## XP_003124563.3 (elongation factor Tu, mitochondrial) in Sus scrofa

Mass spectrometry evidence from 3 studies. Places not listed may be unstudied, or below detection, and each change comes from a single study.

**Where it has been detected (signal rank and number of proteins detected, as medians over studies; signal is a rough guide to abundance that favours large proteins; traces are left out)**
  heart — no. 140 of 1300 (2 studies, 120 to 150)
  skeletal muscle (upper arm) — no. 180 of 1600 (1 study)
  skeletal muscle (thigh) — no. 200 of 1700 (1 study)
  skeletal muscle — no. 210 of 1800 (2 studies, 140 to 270)
  muscle satellite cells — no. 310 of 2700 (1 study)
  biceps femoris muscle — no. 250 of 910 (1 study)
  triceps brachii muscle — no. 280 of 950 (1 study)

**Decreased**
  skeletal muscle of domestic pigs; DMD exon 52 deletion vs wild type, younger than 1 week: 1.6-fold (n=4)